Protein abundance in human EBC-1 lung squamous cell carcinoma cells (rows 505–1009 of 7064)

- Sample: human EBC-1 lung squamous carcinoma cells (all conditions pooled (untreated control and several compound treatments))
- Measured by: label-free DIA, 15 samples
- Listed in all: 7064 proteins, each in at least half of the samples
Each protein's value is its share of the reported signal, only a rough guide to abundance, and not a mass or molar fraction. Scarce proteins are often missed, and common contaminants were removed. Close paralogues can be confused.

- EPCAM | 380 ppm
- ATP5IF1 | 380 ppm
- MCM3 | 380 ppm
- CLTC | 380 ppm
- MAT2A | 380 ppm
- UBE2V1 | 380 ppm
- RALY | 380 ppm
- G3BP2 | 380 ppm
- TPP1 | 380 ppm
- MAPRE1 | 370 ppm
- CORO1C | 370 ppm
- SH3BGRL3 | 370 ppm
- SSR1 | 370 ppm
- PGRMC1 | 370 ppm
- CCT4 | 370 ppm
- PRKDC | 370 ppm
- DPY30 | 370 ppm
- SRSF9 | 370 ppm
- DLST | 370 ppm
- SNRNP70 | 370 ppm
- RPL3 | 370 ppm
- UQCRC1 | 370 ppm
- ATP5PD | 370 ppm
- RCC2 | 370 ppm
- BTF3L4 | 360 ppm
- MYOF | 360 ppm
- ACTN1 | 360 ppm
- ATP1A1 | 360 ppm
- HSPH1 | 360 ppm
- TRA2B | 360 ppm
- DNAJA2 | 360 ppm
- MSN | 360 ppm
- SYNCRIP | 360 ppm
- EIF2S3 | 360 ppm
- LMAN2 | 360 ppm
- HPCAL1 | 360 ppm
- PAICS | 360 ppm
- RBM8A | 360 ppm
- BLVRA | 360 ppm
- ACO2 | 350 ppm
- UBA1 | 350 ppm
- UBE2T | 350 ppm
- RAP1BL | 350 ppm
- LGALS3BP | 350 ppm
- APEX1 | 350 ppm
- SEC61B | 350 ppm
- TXNDC17 | 350 ppm
- GNB2 | 350 ppm
- IDH2 | 350 ppm
- TARDBP | 350 ppm
- TMED9 | 350 ppm
- ATP6V1A | 350 ppm
- PSMA3 | 350 ppm
- ETFB | 340 ppm
- FUBP1 | 340 ppm
- LRRC47 | 340 ppm
- EMD | 340 ppm
- CMPK1 | 340 ppm
- DSP | 340 ppm
- PAFAH1B3 | 340 ppm
- HDLBP | 340 ppm
- MLEC | 340 ppm
- SSBP1 | 340 ppm
- TGM2 | 340 ppm
- C19orf47 | 340 ppm
- TPD52L2 | 340 ppm
- UROD | 340 ppm
- AHCY | 340 ppm
- ATP5F1D | 340 ppm
- PPP1CA | 340 ppm
- FAM3C | 340 ppm
- SF3B6 | 340 ppm
- PSMD2 | 340 ppm
- PSMA6 | 340 ppm
- SAMHD1 | 340 ppm
- RBM39 | 340 ppm
- MGST2 | 340 ppm
- MDH1 | 340 ppm
- MARCKSL1 | 340 ppm
- ARHGAP17 | 340 ppm
- RCC1 | 330 ppm
- CHLSN | 330 ppm
- CAB39 | 330 ppm
- RUVBL1 | 330 ppm
- LSM8 | 330 ppm
- SARNP | 330 ppm
- FKBP4 | 330 ppm
- FDFT1 | 330 ppm
- GSPT1 | 330 ppm
- MCM4 | 330 ppm
- PITPNM1 | 330 ppm
- RAB5B | 330 ppm
- DPP3 | 330 ppm
- CCT5 | 330 ppm
- DDX39B | 330 ppm
- RBBP7 | 330 ppm
- IRF2BP2 | 330 ppm
- SUMO1 | 330 ppm
- HEBP1 | 330 ppm
- DEK | 320 ppm
- ETFA | 320 ppm
- SHTN1 | 320 ppm
- COX7C | 320 ppm
- PXN | 320 ppm
- DSG2 | 320 ppm
- BCAS2 | 320 ppm
- ARCN1 | 320 ppm
- PPIF | 320 ppm
- DCTN2 | 320 ppm
- MTPN | 320 ppm
- NDUFAB1 | 320 ppm
- THRAP3 | 320 ppm
- RCN1 | 320 ppm
- EIF2S1 | 320 ppm
- POLDIP2 | 320 ppm
- ELAVL1 | 320 ppm
- DNAJC13 | 320 ppm
- CDV3 | 320 ppm
- PLBD2 | 320 ppm
- MRPL12 | 320 ppm
- PRKAR1A | 320 ppm
- DCTD | 320 ppm
- ERO1A | 320 ppm
- SNRPB | 320 ppm
- RPS8 | 320 ppm
- CCT3 | 310 ppm
- ATP5PO | 310 ppm
- RPL32 | 310 ppm
- PPP2R1A | 310 ppm
- SEC61A1 | 310 ppm
- RPS23 | 310 ppm
- CCT7 | 310 ppm
- RIC8A | 310 ppm
- PSME1 | 310 ppm
- SEPTIN11 | 310 ppm
- PRMT1 | 310 ppm
- SND1 | 310 ppm
- PSMB2 | 310 ppm
- FARSB | 310 ppm
- ACADVL | 310 ppm
- ZNF324 | 310 ppm
- MARCKS | 310 ppm
- BAIAP2L1 | 300 ppm
- CAP1 | 300 ppm
- RPS24 | 300 ppm
- RAB6A | 300 ppm
- PFDN5 | 300 ppm
- CALU | 300 ppm
- SAR1B | 300 ppm
- NSUN2 | 300 ppm
- GLO1 | 300 ppm
- AKR1C3 | 300 ppm
- DDX5 | 300 ppm
- PRKAA1 | 300 ppm
- RBM14 | 300 ppm
- RBBP4 | 300 ppm
- ENY2 | 300 ppm
- BZW1 | 300 ppm
- GPRC5A | 300 ppm
- RAB5C | 300 ppm
- PHGDH | 300 ppm
- CBR1 | 300 ppm
- VPS50 | 300 ppm
- SCP2 | 300 ppm
- UBQLN1 | 300 ppm
- PSMC3 | 300 ppm
- PPIL1 | 290 ppm
- ACLY | 290 ppm
- UBE2L6 | 290 ppm
- ACTC1 | 290 ppm
- WDR1 | 290 ppm
- UQCRB | 290 ppm
- RTCB | 290 ppm
- RPA1 | 290 ppm
- FTH1 | 290 ppm
- PTRHD1 | 290 ppm
- PARP10 | 290 ppm
- RPL36A | 280 ppm
- SSB | 280 ppm
- CHMP1B | 280 ppm
- CKAP4 | 280 ppm
- PSPC1 | 280 ppm
- PDCD6IP | 280 ppm
- DUT | 280 ppm
- PTBP3 | 280 ppm
- DBNL | 280 ppm
- RAP1A | 280 ppm
- ILF2 | 280 ppm
- MET | 280 ppm
- ITGB6 | 280 ppm
- ESD | 280 ppm
- PPP1CB | 280 ppm
- CPSF6 | 280 ppm
- SMARCC2 | 280 ppm
- PSME2 | 280 ppm
- RPL34 | 280 ppm
- SAFB2 | 280 ppm
- TFAM | 280 ppm
- TJP1 | 280 ppm
- ERCC6L | 280 ppm
- GTF2I | 270 ppm
- AHCTF1 | 270 ppm
- TCEA1 | 270 ppm
- ACTR1A | 270 ppm
- SCRN1 | 270 ppm
- PFKP | 270 ppm
- RPL14 | 270 ppm
- DAP | 270 ppm
- PAFAH1B1 | 270 ppm
- ZNF207 | 270 ppm
- PGLS | 270 ppm
- CCAR2 | 270 ppm
- ARPP19 | 270 ppm
- POLD1 | 270 ppm
- RPL9 | 270 ppm
- COBL | 270 ppm
- CIRBP | 270 ppm
- ANXA7 | 270 ppm
- RAB11A | 270 ppm
- PSMD11 | 270 ppm
- PSME3 | 270 ppm
- DYNC1H1 | 270 ppm
- SQOR | 270 ppm
- DTYMK | 270 ppm
- RPL24 | 270 ppm
- PUF60 | 270 ppm
- RPL35A | 270 ppm
- VPS4B | 270 ppm
- CARHSP1 | 270 ppm
- GLT25D2 | 270 ppm
- VPS35 | 270 ppm
- CNN3 | 260 ppm
- B3KY79 cDNA FLJ46620 fis, clone TLUNG2000654, highly similar to Keratin, type II cytoskeletal 7 | 260 ppm
- VAT1 | 260 ppm
- ADH5 | 260 ppm
- MARS1 | 260 ppm
- SFXN1 | 260 ppm
- SF1 | 260 ppm
- ABCE1 | 260 ppm
- ALDH7A1 | 260 ppm
- KARS1 | 260 ppm
- SMG1 | 260 ppm
- PSMB7 | 260 ppm
- UBE2L3 | 260 ppm
- SRRT | 260 ppm
- ACAT2 | 260 ppm
- RNH1 | 260 ppm
- PFDN2 | 260 ppm
- SSRP1 | 260 ppm
- PSMC6 | 260 ppm
- ACO1 | 260 ppm
- LSM6 | 260 ppm
- NUCB1 | 250 ppm
- HM13 | 250 ppm
- DDX21 | 250 ppm
- RBM25 | 250 ppm
- APMAP | 250 ppm
- ARF4 | 250 ppm
- TMX3 | 250 ppm
- CIAPIN1 | 250 ppm
- MEPCE | 250 ppm
- XRN2 | 250 ppm
- PPP5C | 250 ppm
- OCIAD1 | 250 ppm
- NAP1L4 | 250 ppm
- FUBP3 | 250 ppm
- COPB1 | 250 ppm
- PHF5A | 250 ppm
- PGAM5 | 250 ppm
- BUD31 | 250 ppm
- PDXK | 250 ppm
- RANGAP1 | 250 ppm
- ACAT1 | 250 ppm
- TOMM70 | 250 ppm
- EIF3E | 250 ppm
- PCBD1 | 250 ppm
- DNAJC9 | 250 ppm
- DDX1 | 250 ppm
- RPL28 | 250 ppm
- GPT2 | 250 ppm
- ABI1 | 250 ppm
- CAPZA1 | 250 ppm
- ELOB | 250 ppm
- WARS1 | 250 ppm
- JPT2 | 250 ppm
- UBE2M | 250 ppm
- SF3A1 | 250 ppm
- TFG | 250 ppm
- ALDH18A1 | 240 ppm
- OLA1 | 240 ppm
- CSNK2A1 | 240 ppm
- PARP1 | 240 ppm
- HNRNPAB | 240 ppm
- EIF1AX | 240 ppm
- CD9 | 240 ppm
- NUP37 | 240 ppm
- HSD17B4 | 240 ppm
- ACAD8 | 240 ppm
- FH | 240 ppm
- GORASP2 | 240 ppm
- ATAD3A | 240 ppm
- ANXA11 | 240 ppm
- SNRPC | 240 ppm
- RPL15 | 240 ppm
- NUDT21 | 240 ppm
- UGDH | 240 ppm
- LACTB2 | 240 ppm
- SF3B3 | 240 ppm
- RALA | 240 ppm
- CD63 | 240 ppm
- XPO1 | 240 ppm
- SLC25A13 | 240 ppm
- PSMD8 | 240 ppm
- CRIP1 | 240 ppm
- PCMT1 | 240 ppm
- PSMB4 | 240 ppm
- SEC31A | 240 ppm
- KTN1 | 240 ppm
- TP53I3 | 240 ppm
- RAD23A | 240 ppm
- SH3GLB2 | 230 ppm
- EHMT1 | 230 ppm
- NANS | 230 ppm
- PAFAH1B2 | 230 ppm
- COMT | 230 ppm
- FKBP3 | 230 ppm
- DDAH2 | 230 ppm
- NAA15 | 230 ppm
- GALE | 230 ppm
- SLC3A2 | 230 ppm
- SNRPE | 230 ppm
- AK1 | 230 ppm
- TCOF1 | 230 ppm
- ATIC | 230 ppm
- GLOD4 | 230 ppm
- DYNLL2 | 230 ppm
- DIABLO | 230 ppm
- ATP5PF | 230 ppm
- USP14 | 230 ppm
- PDCD6 | 230 ppm
- LSM7 | 230 ppm
- MTDH | 230 ppm
- IQGAP1 | 230 ppm
- TM9SF3 | 230 ppm
- BUB3 | 230 ppm
- Q8TCX0 Delta 2-isopentenyl pyrophosphate transferase-like protein | 230 ppm
- NOLC1 | 230 ppm
- SH3GL1 | 230 ppm
- ALDH3A2 | 230 ppm
- TMOD3 | 230 ppm
- CAD | 230 ppm
- CASP8 | 220 ppm
- VARS1 | 220 ppm
- NT5E | 220 ppm
- USP5 | 220 ppm
- TMED2 | 220 ppm
- GSTK1 | 220 ppm
- GBA1 | 220 ppm
- TIMM10 | 220 ppm
- PLIN3 | 220 ppm
- PSMC5 | 220 ppm
- PRPF8 | 220 ppm
- LEMD2 | 220 ppm
- NARS1 | 220 ppm
- SPTAN1 | 220 ppm
- SRRM2 | 220 ppm
- UQCRC2 | 220 ppm
- GATD3 | 220 ppm
- PGP | 220 ppm
- HCFC1 | 220 ppm
- DYNC1I2 | 220 ppm
- JUP | 220 ppm
- ARL3 | 220 ppm
- EIF3F | 220 ppm
- DBN1 | 220 ppm
- PSMD4 | 220 ppm
- PSMD7 | 220 ppm
- GSPT2 | 220 ppm
- USP7 | 220 ppm
- PSMA2 | 220 ppm
- CNP | 220 ppm
- TAF15 | 220 ppm
- RPS29 | 220 ppm
- RER1 | 220 ppm
- AIMP1 | 220 ppm
- MAP4 | 220 ppm
- GOLM2 | 220 ppm
- HYPK | 220 ppm
- VPS26A | 220 ppm
- MBNL1 | 220 ppm
- SLIRP | 220 ppm
- ALDH1A3 | 220 ppm
- SUCLG1 | 220 ppm
- CALB2 | 220 ppm
- COX7A2 | 220 ppm
- RARS1 | 220 ppm
- SMS | 220 ppm
- DDX3X | 220 ppm
- EIF4E | 210 ppm
- DCTN1 | 210 ppm
- PSMC2 | 210 ppm
- EFTUD2 | 210 ppm
- TMED5 | 210 ppm
- PNN | 210 ppm
- PHF6 | 210 ppm
- SNX1 | 210 ppm
- EIF4H | 210 ppm
- PSMA4 | 210 ppm
- KIAA1217 | 210 ppm
- YWHAH | 210 ppm
- PPL | 210 ppm
- RPL18A | 210 ppm
- SNX3 | 210 ppm
- KGD4 | 210 ppm
- RNPS1 | 210 ppm
- EIF2S2 | 210 ppm
- NDUFA8 | 210 ppm
- TMED4 | 210 ppm
- M6PR | 210 ppm
- UBXN1 | 210 ppm
- MAT2B | 210 ppm
- EIF3A | 210 ppm
- TK1 | 210 ppm
- HLA-A | 210 ppm
- ENSA | 210 ppm
- CNBP | 210 ppm
- CDH1 | 210 ppm
- COPG1 | 210 ppm
- PSMD9 | 210 ppm
- HAUS6 | 210 ppm
- NDUFA13 | 210 ppm
- SPTBN1 | 210 ppm
- STT3A | 210 ppm
- PGK2 | 210 ppm
- CSNK2B | 210 ppm
- AKR1A1 | 210 ppm
- AIP | 210 ppm
- ST13 | 200 ppm
- SEC23B | 200 ppm
- LYPLA2 | 200 ppm
- CSDE1 | 200 ppm
- GTF2F1 | 200 ppm
- LYN | 200 ppm
- LARS1 | 200 ppm
- C17orf75 | 200 ppm
- FAM50A | 200 ppm
- ZRANB2 | 200 ppm
- UBA2 | 200 ppm
- ADK | 200 ppm
- SERPINB1 | 200 ppm
- ITGA2 | 200 ppm
- ECHS1 | 200 ppm
- PFDN6 | 200 ppm
- LSM4 | 200 ppm
- MESD | 200 ppm
- TOMM20 | 200 ppm
- MAP2K1 | 200 ppm
- B2RCM3 Calpain-2 catalytic subunit | 200 ppm
- RPL30 | 200 ppm
- NOP53 | 200 ppm
- CTNNB1 | 200 ppm
- APLP2 | 200 ppm
- SNX6 | 200 ppm
- GCLC | 200 ppm
- CYRIB | 200 ppm
- SERF2 | 200 ppm
- CAV2 | 200 ppm
- EFHD2 | 200 ppm
- SAP18 | 200 ppm
- NAXE | 200 ppm
- UGT2B17 | 200 ppm
- MANF | 200 ppm
- PCLAF | 200 ppm
- TMEM109 | 200 ppm
- CCAR1 | 200 ppm
- ATXN2L | 200 ppm
- NOP58 | 200 ppm
- PDHA1 | 200 ppm
- CNPY2 | 200 ppm
- PSMD10 | 200 ppm
- NPM3 | 200 ppm
- NSFL1C | 200 ppm
- MT-ATP8 | 200 ppm
- EIF3B | 200 ppm
- MED6 | 200 ppm
- RPL36AL | 200 ppm
- KIF5B | 200 ppm
- S100A16 | 200 ppm
- PDLIM1 | 200 ppm
- ARF5 | 190 ppm
- SF3A3 | 190 ppm
- TANGO2 | 190 ppm
- DENR | 190 ppm
- PSMD13 | 190 ppm
- MRRF | 190 ppm
- PCYT1A | 190 ppm
- SAR1A | 190 ppm
- CBX1 | 190 ppm
- VPS29 | 190 ppm
- POLB | 190 ppm
- VPS4A | 190 ppm
- ACP1 | 190 ppm
- DYNLRB1 | 190 ppm
- HEXB | 190 ppm
- NOP2 | 190 ppm